**High-fat versus low-fat diet in the mouse liver crude membrane fraction, SP4 preparation**

Male C57BL/6J mice were fed either a low-fat diet (10% of calories from fat) or a high-fat diet (60% of calories from fat) to induce obesity and fatty liver. Crude liver membranes were solubilized in SDS and processed by SP4 solvent precipitation on silica beads. Samples were then compared by label-free mass spectrometry.

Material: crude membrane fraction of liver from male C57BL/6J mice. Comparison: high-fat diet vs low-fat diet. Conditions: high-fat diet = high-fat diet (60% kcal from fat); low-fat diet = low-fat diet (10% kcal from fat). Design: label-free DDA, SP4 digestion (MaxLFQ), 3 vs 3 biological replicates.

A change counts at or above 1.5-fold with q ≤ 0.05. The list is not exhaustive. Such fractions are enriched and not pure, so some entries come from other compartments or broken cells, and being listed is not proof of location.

Of 3331 proteins tested, 1 was higher and none lower in “high-fat diet” than in “low-fat diet”.

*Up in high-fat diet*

| gene | protein id | factor |
| --- | --- | --- |
| Cyp2b9 | P12790 | 2.3× |

The cytochrome P450 Cyp2b9 was higher on the high-fat diet (2.3-fold). Cyp2b-family enzymes are known to be induced in mouse liver under high-fat feeding. This bead-based preparation detected few changes that passed the test in the crude membrane proteome.